# SRFR1 – Suppressor of RPS4-RLD 1 in Arabidopsis thaliana

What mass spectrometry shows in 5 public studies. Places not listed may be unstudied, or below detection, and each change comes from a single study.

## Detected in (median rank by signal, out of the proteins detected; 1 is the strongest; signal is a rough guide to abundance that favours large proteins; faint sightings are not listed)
- root — rank 2700 of 4800 (1 study)
- cell suspension culture — rank 2900 of 4800 (1 study)
- whole plant — rank 5000 of 10000 (1 study)

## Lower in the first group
- whole seedlings of Arabidopsis thaliana Col-0 grown 3 days in the dark | 72 h white light vs 0 h (etiolated) | 2.3× (n=3)
- whole seedlings of Arabidopsis thaliana Col-0 grown 3 days in the dark | 96 h white light vs 0 h (etiolated) | 3.8× (n=3)
- 8-day-old dark-grown seedlings of Arabidopsis thaliana | lon1-1 mutant vs wild type Col-0 | 2.3× (n=3)